# Loxl3 – Lysyl oxidase homolog 3, Mus musculus [Q9Z175]

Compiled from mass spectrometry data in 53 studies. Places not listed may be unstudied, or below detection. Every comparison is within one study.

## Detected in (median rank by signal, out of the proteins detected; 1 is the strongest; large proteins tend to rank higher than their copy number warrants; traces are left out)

* pericytes  no. 860 of 5000 (1 study)
* thoracic aorta  no. 1300 of 7900 (1 study)
* nucleus pulposus  no. 1100 of 4300 (1 study)
* tenocytes  no. 1500 of 6200 (1 study)
* cerebrospinal fluid  no. 1300 of 2400 (2 studies, 970 to 1700)
* embryonic fibroblasts  no. 2400 of 6500 (11 studies, middle half 2100 to 3200)
* NCU10K cells  no. 1800 of 3600 (1 study)
* aorta  no. 2100 of 4600 (2 studies, 860 to 3300)
* lymph node fibroblastic reticular cells  no. 1700 of 2800 (1 study)
* NIH-3T3 cells  no. 2500 of 4900 (1 study)
* primary myoblasts  no. 2500 of 4100 (1 study)
* fibroblasts  no. 3600 of 7900 (1 study)
* epididymal white adipose tissue  no. 2700 of 4400 (1 study)
* lung fibroblasts  no. 3900 of 7100 (1 study)
* sciatic nerve  no. 3100 of 4500 (3 studies, 1900 to 4800)
* lung tumor  no. 3800 of 5500 (1 study)
* lung  no. 4400 of 7100 (2 studies, 2500 to 6400)
* CD8+ T cells  no. 4700 of 7700 (1 study)
* bone marrow-derived macrophages  no. 5000 of 7800 (1 study)

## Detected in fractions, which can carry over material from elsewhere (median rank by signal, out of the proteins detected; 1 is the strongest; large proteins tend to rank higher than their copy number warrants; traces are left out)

* MC3T3-E1 osteoblasts, extracellular vesicles  no. 57 of 650 (1 study)
* dermal fibroblasts, culture medium  no. 160 of 1100 (2 studies, 97 to 230)
* Engelbreth-Holm-Swarm sarcoma, extracellular matrix  no. 260 of 1600 (1 study)
* brain endothelial cells, extracellular vesicles  no. 540 of 4900 (1 study)
* pancreatic cancer cells, culture medium  no. 580 of 2800 (1 study)
* astrocytes, culture medium  no. 720 of 3400 (1 study)
* primary myoblasts, cytoplasm  no. 890 of 3800 (1 study)
* embryonic fibroblasts, membranes  no. 900 of 3700 (1 study)
* cancer-associated fibroblasts, culture medium  no. 900 of 3400 (1 study)

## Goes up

* conditioned medium of lethally irradiated mouse 3T3-J2 fibroblast feeder cells; low-quality vs standard-quality feeder layer, medium at 6 h: 24x (n=3)
* conditioned medium of lethally irradiated mouse 3T3-J2 fibroblast feeder cells; low-quality vs standard-quality feeder layer, medium at 16 h: 4x (n=3)
* secreted proteins in concentrated culture supernatant of mouse 9091 pancreatic cancer cells; trametinib plus nintedanib (3 days) vs untreated: 3.9x (n=3)
* secreted proteins in concentrated culture supernatant of mouse 9091 pancreatic cancer cells; trametinib plus nintedanib (7 days) vs untreated: 5.4x (n=3)
* mouse C3H10T1/2 cells; Acly shRNA knockdown vs control: 1.5x (n=3)
* decellularized extracellular matrix of colon from mice; DSS colitis day 38 vs healthy: 4.7x (n=5)
* decellularized extracellular matrix of colon from mice; DSS colitis day 80 vs healthy: 3.6x (n=5)
* mouse embryonic fibroblasts and early iPSC colonies during reprogramming with Yamanaka factors; CYLD-deficient vs wild-type, day 3 of reprogramming: 1.7x (n=3)
* mouse EPP2 pancreatic cancer cells with doxycycline-induced Cas9; 50 nM rapamycin (40 h) vs DMSO in Elp3 knockout cells: 1.6x (n=5)
* medium conditioned for 24 h by gonadal white adipose tissue adipocytes from high-fat-diet-fed mice; medium from Atg7 knockout adipocytes vs medium from wild type adipocytes, both on high-fat diet: 2.1x (n=4)
* superior mesenteric artery of 14-week-old mice; smooth muscle-specific LRP1 knockout vs wild type: 2.2x (n=4)

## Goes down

* mouse embryonic fibroblasts and early iPSC colonies during reprogramming with Yamanaka factors; day 3 vs day 0 of reprogramming, wild-type: 5.3x (n=3)
* mouse embryonic fibroblasts and early iPSC colonies during reprogramming with Yamanaka factors; day 3 vs day 0 of reprogramming, CYLD-deficient: 4.5x (n=3)
* quiescent primary lung fibroblasts from mice, grown to confluence in culture; 450 mOsm/l medium vs 350 mOsm/l control, both at 37 °C: 1.6x (n=2)
* conditioned medium of cultured pancreatic cancer cells derived from KPCP mouse tumors; BB94 vs DMSO: 1.7x (n=3)

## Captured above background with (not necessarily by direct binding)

* APEX2 proximity-labelling streptavidin pull-downs from mouse C2C12 myoblasts; Twinkle-K320E-APEX2 vs empty vector: quantified only in K320E-APEX2 (n=3)

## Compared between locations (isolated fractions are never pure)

* Mus musculus nuclear extract; lung vs liver, ZT10: quantified only in Lung ZT10 (n=3)